# lipA Lipoyl synthase in Staphylococcus aureus

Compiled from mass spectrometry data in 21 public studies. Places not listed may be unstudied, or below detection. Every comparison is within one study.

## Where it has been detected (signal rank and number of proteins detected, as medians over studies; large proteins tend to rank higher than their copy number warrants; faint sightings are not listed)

* cultured cells	rank 360 of 1400 (17 studies, middle half 240 to 440)

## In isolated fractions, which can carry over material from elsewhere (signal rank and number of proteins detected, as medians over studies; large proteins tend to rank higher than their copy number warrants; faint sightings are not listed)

* cultured cells, culture medium	rank 190 of 1000 (2 studies, 16 to 370)

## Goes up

* sorafenib (1.5 µM, 1.5 h) vs DMSO, in Staphylococcus aureus NCTC 8325 cells grown in B medium: 4.3× (n=4)
* sorafenib (1.5 µM) vs DMSO, in culture supernatant of Staphylococcus aureus NCTC 8325 cells: 2.4× (n=4)
* A549 cell infection environment vs TSB medium, in ciprofloxacin-resistant Staphylococcus aureus (strain NCTC 8325 background): 1.5× (n=3)
* A549 cell infection environment vs TSB medium, in ciprofloxacin-sensitive Staphylococcus aureus (strain NCTC 8325 background): 5.4× (n=3)
* ciprofloxacin-resistant vs ciprofloxacin-sensitive strain, both in TSB medium, in ciprofloxacin-resistant Staphylococcus aureus (strain NCTC 8325 background) vs ciprofloxacin-sensitive Staphylococcus aureus (strain NCTC 8325 background): 3.9× (n=3)
* growth in milk vs growth on bovine serum, in Staphylococcus aureus JE2 (MRSA) cultures grown on agar: quantified only in Milk (n=5)

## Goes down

* pooled human serum (2 h) vs RPMI 1640 medium (2 h), in Staphylococcus aureus strain BPH2760 cultured cells: 2× (n=6)
* pooled human serum (2 h) vs RPMI 1640 medium (2 h), in Staphylococcus aureus strain BPH2819 cultured cells: 3.3× (n=6)
* Stk1 (pknB) disruption vs control sdrE disruption, in Staphylococcus aureus USA300 JE2 transposon mutants grown overnight in Todd Hewitt broth: 2.4× (n=4)
* crizotinib (0.5x MIC, 1 h) vs untreated, in S. aureus Newman cultured in TSB: 1.8× (n=3)
* 500 µM 2,2-dipyridyl (6 h) vs untreated, in Staphylococcus aureus USA300 LAC wild-type cells grown in TSB: 28× (n=3)
* 6 µM L15 (5 h) vs DMSO, in Staphylococcus aureus USA300 Lac (JE2) cells: 3.2× (n=4)
* 6 h vs 3 h of growth, in cells of Staphylococcus aureus USA300 LAC grown in TSB: 2.3× (n=4)
* 16 h vs 3 h of growth, in cells of Staphylococcus aureus USA300 LAC grown in TSB: 6.3× (n=4)
* 6 h vs 3 h of growth, in secreted proteins from Staphylococcus aureus USA300 LAC cultures grown in TSB: 1.6× (n=4)
* 16 h vs 3 h of growth, in secreted proteins from Staphylococcus aureus USA300 LAC cultures grown in TSB: 2.7× (n=4)
* growth on bovine serum vs growth on BHI, in Staphylococcus aureus JE2 (MRSA) cultures grown on agar: quantified only in BHI (n=5)

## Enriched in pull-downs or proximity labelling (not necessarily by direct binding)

* probe Cl-PM-P1 10 µM vs DMSO, in probe-labelled Staphylococcus aureus USA300 cells, avidin pull-down: 5.8× (n=4)